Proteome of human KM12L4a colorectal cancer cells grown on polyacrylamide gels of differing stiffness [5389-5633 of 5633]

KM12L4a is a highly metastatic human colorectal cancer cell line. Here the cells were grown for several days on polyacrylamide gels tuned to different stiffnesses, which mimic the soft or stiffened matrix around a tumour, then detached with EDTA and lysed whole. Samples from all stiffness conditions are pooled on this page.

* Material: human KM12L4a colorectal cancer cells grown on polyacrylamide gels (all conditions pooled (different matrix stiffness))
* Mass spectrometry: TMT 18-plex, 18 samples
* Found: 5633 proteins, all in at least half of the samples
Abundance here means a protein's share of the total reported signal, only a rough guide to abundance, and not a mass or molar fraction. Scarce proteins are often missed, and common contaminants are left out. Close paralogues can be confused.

rank	gene name	description	share (ppm)	detected in
5389	HTRA2	Serine protease HTRA2, mitochondrial	2.5	18/18
5390	B3GNT3	N-acetyllactosaminide beta-1,3-N-acetylglucosaminyltransferase 3	2.5	18/18
5391	PGLS	6-phosphogluconolactonase	2.4	18/18
5392	AMFR	E3 ubiquitin-protein ligase AMFR	2.4	18/18
5393	BCLAF3	BCLAF1 and THRAP3 family member 3	2.4	18/18
5394	DUSP4	Dual specificity protein phosphatase 4	2.4	18/18
5395	PRMT7	Protein arginine N-methyltransferase 7	2.4	18/18
5396	NR2C2AP	Nuclear receptor 2C2-associated protein	2.4	18/18
5397	VKORC1L1	Vitamin K epoxide reductase complex subunit 1-like protein 1	2.4	18/18
5398	ARL6	ADP-ribosylation factor-like protein 6	2.4	18/18
5399	BUD23	18S rRNA (guanine-N(7))-methyltransferase	2.4	18/18
5400	PRXL2B	Prostamide/prostaglandin F synthase	2.4	18/18
5401	ALG2	Alpha-1,3/1,6-mannosyltransferase ALG2	2.4	18/18
5402	GPSM2	G-protein-signaling modulator 2	2.4	18/18
5403	PGGT1B	Geranylgeranyl transferase type-1 subunit beta	2.3	18/18
5404	KAZN	Kazrin	2.3	18/18
5405	YPEL5	Protein yippee-like 5	2.3	18/18
5406	WRAP53	Telomerase Cajal body protein 1	2.3	18/18
5407	FHIP2A	FHF complex subunit HOOK interacting protein 2A	2.3	18/18
5408	TRAF6	TNF receptor-associated factor 6	2.3	18/18
5409	CYBA	Cytochrome b-245 light chain	2.3	18/18
5410	SENP1	Sentrin-specific protease 1	2.3	18/18
5411	CXXC1	CXXC-type zinc finger protein 1	2.3	18/18
5412	MIB1	E3 ubiquitin-protein ligase MIB1	2.3	18/18
5413	TGFB1	Transforming growth factor beta-1 proprotein	2.3	18/18
5414	POMGNT1	Protein O-linked-mannose beta-1,2-N-acetylglucosaminyltransferase 1	2.3	18/18
5415	KAT5	Histone acetyltransferase KAT5	2.3	18/18
5416	GCA	Grancalcin	2.3	18/18
5417	FOXP4	Forkhead box protein P4	2.3	18/18
5418	WDR59	GATOR2 complex protein WDR59	2.3	18/18
5419	CLSTN1	Calsyntenin-1	2.3	18/18
5420	DGKE	Diacylglycerol kinase epsilon	2.2	18/18
5421	ZNF440	Zinc finger protein 440	2.2	18/18
5422	MAPK3	Mitogen-activated protein kinase 3	2.2	18/18
5423	ZNF701	Zinc finger protein 701	2.2	18/18
5424	CHID1	Chitinase domain-containing protein 1	2.2	18/18
5425	KMT2E	Inactive histone-lysine N-methyltransferase 2E	2.2	18/18
5426	TTI1	TELO2-interacting protein 1 homolog	2.1	18/18
5427	ZNF277	Zinc finger protein 277	2.1	18/18
5428	JAK2	Tyrosine-protein kinase JAK2	2.1	18/18
5429	NRBF2	Nuclear receptor-binding factor 2	2.1	18/18
5430	HDAC8	Histone deacetylase 8	2.1	18/18
5431	GCFC2	Intron Large complex component GCFC2	2.1	18/18
5432	TIFA	TRAF-interacting protein with FHA domain-containing protein A	2.1	18/18
5433	USP43	Ubiquitin carboxyl-terminal hydrolase 43	2.1	18/18
5434	NUDT16	U8 snoRNA-decapping enzyme	2	18/18
5435	LIN9	Protein lin-9 homolog	2	18/18
5436	TMUB2	Transmembrane and ubiquitin-like domain-containing protein 2	2	18/18
5437	PWWP2A	PWWP domain-containing protein 2A	2	18/18
5438	EPHA4	Ephrin type-A receptor 4	2	18/18
5439	VPS52	Vacuolar protein sorting-associated protein 52 homolog	2	18/18
5440	GINS1	DNA replication complex GINS protein PSF1	2	18/18
5441	EMC4	ER membrane protein complex subunit 4	2	18/18
5442	ALS2	Alsin	2	18/18
5443	MAST2	Microtubule-associated serine/threonine-protein kinase 2	2	18/18
5444	COMMD1	COMM domain-containing protein 1	2	18/18
5445	SIGIRR	Single Ig IL-1-related receptor	2	18/18
5446	TTF1	Transcription termination factor 1	2	18/18
5447	MAST3	Microtubule-associated serine/threonine-protein kinase 3	2	18/18
5448	SH3PXD2A	SH3 and PX domain-containing protein 2A	2	18/18
5449	PGPEP1	Pyroglutamyl-peptidase 1	2	18/18
5450	TSEN2	tRNA-splicing endonuclease subunit Sen2	1.9	18/18
5451	SEMA4D	Semaphorin-4D	1.9	18/18
5452	ERCC1	DNA excision repair protein ERCC-1	1.9	18/18
5453	TAF6L	TAF6-like RNA polymerase II p300/CBP-associated factor-associated factor 65 kDa subunit 6L	1.9	18/18
5454	TNFRSF10A	Tumor necrosis factor receptor superfamily member 10A	1.9	18/18
5455	ZNF616	Zinc finger protein 616	1.9	18/18
5456	RTN3	Reticulon-3	1.9	16/18
5457	CDR2L	Cerebellar degeneration-related protein 2-like	1.9	18/18
5458	B3GALT6	Beta-1,3-galactosyltransferase 6	1.9	18/18
5459	SELENOH	Selenoprotein H	1.9	18/18
5460	ZNF611	Zinc finger protein 611	1.9	18/18
5461	ACTR3B	Actin-related protein 3B	1.9	18/18
5462	HPSE	Heparanase	1.9	18/18
5463	BCAS3	BCAS3 microtubule associated cell migration factor	1.8	18/18
5464	SBF1	Myotubularin-related protein 5	1.8	18/18
5465	AKR1B10	Aldo-keto reductase family 1 member B10	1.8	18/18
5466	RANBP9	Ran-binding protein 9	1.8	18/18
5467	TBC1D14	TBC1 domain family member 14	1.8	18/18
5468	CDIPT	CDP-diacylglycerol--inositol 3-phosphatidyltransferase	1.8	18/18
5469	KRTCAP3	Keratinocyte-associated protein 3	1.8	18/18
5470	ZNF668	Zinc finger protein 668	1.8	17/18
5471	VPS41	Vacuolar protein sorting-associated protein 41 homolog	1.8	18/18
5472	PCMTD1	Protein-L-isoaspartate O-methyltransferase domain-containing protein 1	1.8	18/18
5473	MED13L	Mediator of RNA polymerase II transcription subunit 13-like	1.8	18/18
5474	RIPOR1	Rho family-interacting cell polarization regulator 1	1.8	18/18
5475	RUSC1	AP-4 complex accessory subunit RUSC1	1.8	18/18
5476	KHDC4	KH homology domain-containing protein 4	1.7	18/18
5477	IQSEC1/IQSEC2	IQ motif and SEC7 domain-containing protein 1	1.7	18/18
5478	INTS8	Integrator complex subunit 8	1.7	18/18
5479	RGS14	Regulator of G-protein signaling 14	1.7	18/18
5480	MNX1	Motor neuron and pancreas homeobox protein 1	1.7	18/18
5481	OTUD7B	OTU domain-containing protein 7B	1.7	17/18
5482	RARRES1	Retinoic acid receptor responder protein 1	1.7	18/18
5483	TPRG1L	Tumor protein p63-regulated gene 1-like protein	1.7	18/18
5484	GABARAPL2	Gamma-aminobutyric acid receptor-associated protein-like 2	1.7	17/18
5485	CPSF4	Cleavage and polyadenylation specificity factor subunit 4	1.7	18/18
5486	IKBKB	Inhibitor of nuclear factor kappa-B kinase subunit beta	1.7	18/18
5487	EME1	Structure-specific endonuclease subunit EME1	1.7	18/18
5488	RAD9A	Cell cycle checkpoint control protein RAD9A	1.7	18/18
5489	ABHD6	Monoacylglycerol lipase ABHD6	1.7	18/18
5490	CENPM	Centromere protein M	1.6	17/18
5491	FAM83F	Protein FAM83F	1.6	18/18
5492	DYNC2I2	Cytoplasmic dynein 2 intermediate chain 2	1.6	18/18
5493	RUNDC1	RUN domain-containing protein 1	1.6	18/18
5494	HES1	Transcription factor HES-1	1.6	18/18
5495	AMBRA1	Activating molecule in BECN1-regulated autophagy protein 1	1.6	17/18
5496	ACAP3	Arf-GAP with coiled-coil, ANK repeat and PH domain-containing protein 3	1.6	18/18
5497	CLN3	Battenin	1.6	18/18
5498	RAB17	Ras-related protein Rab-17	1.5	18/18
5499	ZNF3	Zinc finger protein 3	1.5	18/18
5500	BECN1	Beclin-1	1.5	18/18
5501	ITPKA	Inositol-trisphosphate 3-kinase A	1.5	18/18
5502	PRKAR2B	cAMP-dependent protein kinase type II-beta regulatory subunit	1.5	17/18
5503	MYSM1	Deubiquitinase MYSM1	1.5	17/18
5504	CLU	Clusterin	1.5	18/18
5505	B4GALT3	Beta-1,4-galactosyltransferase 3	1.5	18/18
5506	FRMD8/FRMD8P1	FERM domain-containing protein 8	1.5	18/18
5507	ING5	Inhibitor of growth protein 5	1.5	18/18
5508	PSMG4	Proteasome assembly chaperone 4	1.4	17/18
5509	DDX59	Probable ATP-dependent RNA helicase DDX59	1.4	18/18
5510	NCOA4	Nuclear receptor coactivator 4	1.4	17/18
5511	MTRF1L	Peptide chain release factor 1-like, mitochondrial	1.4	17/18
5512	SELENOO	Protein adenylyltransferase SelO, mitochondrial	1.4	18/18
5513	VPS13D	Intermembrane lipid transfer protein VPS13D	1.4	17/18
5514	RIPK2	Receptor-interacting serine/threonine-protein kinase 2	1.4	16/18
5515	PTOV1/MED25	Prostate tumor-overexpressed gene 1 protein	1.4	18/18
5516	P3H4	Endoplasmic reticulum protein SC65	1.4	17/18
5517	TARS3	Threonine--tRNA ligase 2, cytoplasmic	1.3	17/18
5518	SLC38A2	Sodium-coupled neutral amino acid symporter 2	1.3	17/18
5519	SPIRE2	Protein spire homolog 2	1.3	17/18
5520	FHIP1B	FHF complex subunit HOOK-interacting protein 1B	1.3	18/18
5521	MECOM	Histone-lysine N-methyltransferase MECOM	1.3	18/18
5522	TSC1	Hamartin	1.3	15/18
5523	BICRA	BRD4-interacting chromatin-remodeling complex-associated protein	1.3	16/18
5524	TMC5	Transmembrane channel-like protein 5	1.3	16/18
5525	ATP5PD	ATP synthase peripheral stalk subunit d, mitochondrial	1.3	17/18
5526	XPA	DNA repair protein complementing XP-A cells	1.2	18/18
5527	CPTP	Ceramide-1-phosphate transfer protein	1.2	18/18
5528	ARVCF	Splicing regulator ARVCF	1.2	15/18
5529	PLEKHG3	Pleckstrin homology domain-containing family G member 3	1.2	18/18
5530	CDS1	Phosphatidate cytidylyltransferase 1	1.2	17/18
5531	EXO1	Exonuclease 1	1.2	18/18
5532	PRDM15	PR domain zinc finger protein 15	1.2	18/18
5533	BTD	Biotinidase	1.2	18/18
5534	PARP16	Protein mono-ADP-ribosyltransferase PARP16	1.2	17/18
5535	ESD	S-formylglutathione hydrolase	1.2	17/18
5536	POLE2	DNA polymerase epsilon subunit 2	1.2	17/18
5537	ATP6AP2	Renin receptor	1.2	18/18
5538	IFRD1	Interferon-related developmental regulator 1	1.2	18/18
5539	TMEM200A	Transmembrane protein 200A	1.2	18/18
5540	TBC1D22B	TBC1 domain family member 22B	1.1	16/18
5541	USP33	Ubiquitin carboxyl-terminal hydrolase 33	1.1	17/18
5542	UBAC1	Ubiquitin-associated domain-containing protein 1	1.1	16/18
5543	TAF6	Transcription initiation factor TFIID subunit 6	1.1	18/18
5544	SYTL1	Synaptotagmin-like protein 1	1.1	17/18
5545	RNPEPL1	Aminopeptidase RNPEPL1	1.1	18/18
5546	TRIM8	E3 ubiquitin-protein ligase TRIM8	1.1	17/18
5547	MMACHC	Cyanocobalamin reductase / alkylcobalamin dealkylase	1.1	17/18
5548	HAX1	HCLS1-associated protein X-1	1.1	17/18
5549	CARD6	Caspase recruitment domain-containing protein 6	1.1	17/18
5550	CMTM6	CKLF-like MARVEL transmembrane domain-containing protein 6	1.1	18/18
5551	DDX60	Probable ATP-dependent RNA helicase DDX60	1.1	18/18
5552	MICAL2	[F-actin]-monooxygenase MICAL2	1.1	16/18
5553	SH3D19	SH3 domain-containing protein 19	1	18/18
5554	FARS2	Phenylalanine--tRNA ligase, mitochondrial	1	18/18
5555	NFKBIL1	NF-kappa-B inhibitor-like protein 1	1	16/18
5556	INO80C	INO80 complex subunit C	1	17/18
5557	WDR19	WD repeat-containing protein 19	1	17/18
5558	DTL	Denticleless protein homolog	1	17/18
5559	KCTD9	BTB/POZ domain-containing protein KCTD9	1	17/18
5560	KLF16	Krueppel-like factor 16	1	15/18
5561	RNASEL	2-5A-dependent ribonuclease	1	18/18
5562	RWDD2B	RWD domain-containing protein 2B	0.99	18/18
5563	RFX7	DNA-binding protein RFX7	0.99	18/18
5564	CBR3	Carbonyl reductase [NADPH] 3	0.99	15/18
5565	CD2BP2	CD2 antigen cytoplasmic tail-binding protein 2	0.98	17/18
5566	CUEDC2	CUE domain-containing protein 2	0.98	18/18
5567	TSEN54	tRNA-splicing endonuclease subunit Sen54	0.98	17/18
5568	RNF168	E3 ubiquitin-protein ligase RNF168	0.98	18/18
5569	STK25	Serine/threonine-protein kinase 25	0.97	18/18
5570	MFSD5	Molybdate-anion transporter	0.95	17/18
5571	SYNJ1	Synaptojanin-1	0.95	18/18
5572	P4HTM	Transmembrane prolyl 4-hydroxylase	0.93	18/18
5573	DFFB	DNA fragmentation factor subunit beta	0.93	18/18
5574	TRIM14	Tripartite motif-containing protein 14	0.93	16/18
5575	TARBP1	tRNA (guanosine(18)-2'-O)-methyltransferase TARBP1	0.91	15/18
5576	EXPH5	Exophilin-5	0.91	16/18
5577	TMBIM1	Protein lifeguard 3	0.91	16/18
5578	PDCD2L	Programmed cell death protein 2-like	0.91	17/18
5579	SLC25A17	Peroxisomal membrane protein PMP34	0.9	18/18
5580	MAST4	Microtubule-associated serine/threonine-protein kinase 4	0.9	18/18
5581	MBIP	MAP3K12-binding inhibitory protein 1	0.88	15/18
5582	PDE3B/PDE3A	cGMP-inhibited 3',5'-cyclic phosphodiesterase 3B	0.86	18/18
5583	APBB2	Amyloid beta precursor protein binding family B member 2	0.86	16/18
5584	ACBD6	Acyl-CoA-binding domain-containing protein 6	0.84	16/18
5585	LYPLA2	Acyl-protein thioesterase 2	0.83	15/18
5586	FIG4	Polyphosphoinositide phosphatase	0.82	16/18
5587	PLXNA1/PLXNA3	Plexin-A1	0.82	18/18
5588	NUBP1	Cytosolic Fe-S cluster assembly factor NUBP1	0.81	16/18
5589	MITD1	MIT domain-containing protein 1	0.79	14/18
5590	BLTP3A	Bridge-like lipid transfer protein family member 3A	0.79	15/18
5591	ZNF511	Zinc finger protein 511	0.76	16/18
5592	LRRC8A	Volume-regulated anion channel subunit LRRC8A	0.76	15/18
5593	MFGE8	Lactadherin	0.74	16/18
5594	RANBP6	Ran-binding protein 6	0.73	18/18
5595	ATP13A3	Polyamine-transporting ATPase 13A3	0.73	18/18
5596	PIK3CA	Phosphatidylinositol 4,5-bisphosphate 3-kinase catalytic subunit alpha isoform	0.72	15/18
5597	SLC39A10	Zinc transporter ZIP10	0.7	14/18
5598	ESPL1	Separin	0.7	15/18
5599	CDKAL1	Threonylcarbamoyladenosine tRNA methylthiotransferase	0.7	14/18
5600	ZNF646	Zinc finger protein 646	0.67	15/18
5601	KANSL1	KAT8 regulatory NSL complex subunit 1	0.66	14/18
5602	RLIM	E3 ubiquitin-protein ligase RLIM	0.63	14/18
5603	MCM10	Protein MCM10 homolog	0.63	15/18
5604	TMEM62	Transmembrane protein 62	0.61	14/18
5605	CDC25B	M-phase inducer phosphatase 2	0.59	14/18
5606	EPS8L3	Epidermal growth factor receptor kinase substrate 8-like protein 3	0.58	13/18
5607	AKAP12	A-kinase anchor protein 12	0.58	12/18
5608	VRK3	Serine/threonine-protein kinase VRK3	0.55	13/18
5609	OVOL2	Transcription factor Ovo-like 2	0.51	14/18
5610	ZNF623	Zinc finger protein 623	0.48	12/18
5611	PLEKHM1	Pleckstrin homology domain-containing family M member 1	0.47	12/18
5612	LRIG3	Leucine-rich repeats and immunoglobulin-like domains protein 3	0.47	12/18
5613	NME6	Nucleoside diphosphate kinase 6	0.46	13/18
5614	ABCD1	ATP-binding cassette sub-family D member 1	0.46	12/18
5615	FAAH	Fatty-acid amide hydrolase 1	0.44	12/18
5616	RRN3	RNA polymerase I-specific transcription initiation factor RRN3	0.43	12/18
5617	NEK1	Serine/threonine-protein kinase Nek1	0.43	12/18
5618	RXRA/RXRG	Retinoic acid receptor RXR-alpha	0.42	11/18
5619	TBC1D10A	TBC1 domain family member 10A	0.42	12/18
5620	IGSF3	Immunoglobulin superfamily member 3	0.41	11/18
5621	TRIP6	Thyroid receptor-interacting protein 6	0.41	11/18
5622	PALM2AKAP2	PALM2-AKAP2 fusion protein	0.39	12/18
5623	SECISBP2	Selenocysteine insertion sequence-binding protein 2	0.39	12/18
5624	CHD6	Chromodomain-helicase-DNA-binding protein 6	0.36	11/18
5625	IFIH1	Interferon-induced helicase C domain-containing protein 1	0.35	10/18
5626	KRIT1	Krev interaction trapped protein 1	0.34	12/18
5627	LAMTOR2	Ragulator complex protein LAMTOR2	0.32	11/18
5628	ZNF12/RBAK	Zinc finger protein 12	0.31	10/18
5629	DHX32	Putative pre-mRNA-splicing factor ATP-dependent RNA helicase DHX32	0.3	9/18
5630	SETMAR	Histone-lysine N-methyltransferase SETMAR	0.3	11/18
5631	EDRF1	Erythroid differentiation-related factor 1	0.28	10/18
5632	KLHL11	Kelch-like protein 11	0.27	10/18
5633	SATB2	DNA-binding protein SATB2	0.27	9/18